Arabidopsis thaliana CB5-A, Cytochrome b5 isoform A [Q9FDW8]

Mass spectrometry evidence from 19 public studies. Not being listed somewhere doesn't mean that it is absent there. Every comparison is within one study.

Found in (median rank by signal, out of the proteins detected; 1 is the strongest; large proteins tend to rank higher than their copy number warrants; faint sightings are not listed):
mature pollen | rank 420 of 3700 (1 study)
cell suspension culture | rank 1600 of 4800 (1 study)
root | rank 2600 of 7600 (3 studies, 2200 to 3700)
seedling | rank 2500 of 5000 (6 studies, 870 to 4200)
whole plant | rank 2700 of 5600 (4 studies, 1600 to 3300)
cultured cells | rank 2400 of 3500 (1 study)
leaf | rank 2500 of 3700 (1 study)
shoot | rank 3400 of 5200 (2 studies, 3100 to 3600)

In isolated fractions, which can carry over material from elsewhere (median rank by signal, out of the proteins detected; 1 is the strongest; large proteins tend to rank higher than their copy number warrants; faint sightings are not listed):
root, plasma membrane | rank 620 of 4800 (1 study)

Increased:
ciaf1-1 mutant vs wild type Col-0 — leaves of mature rosette of Arabidopsis thaliana — 1.3x (n=2)
imbibed (48 h) vs freshly harvested seeds, polysomal fraction — seeds of Arabidopsis thaliana accession Col-0 — 5.9x (n=3)

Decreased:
10 mM KNO3 vs 1 mM KNO3, in Col-0 wild type — roots of 11-day-old Arabidopsis thaliana seedlings — 5.4x (n=4)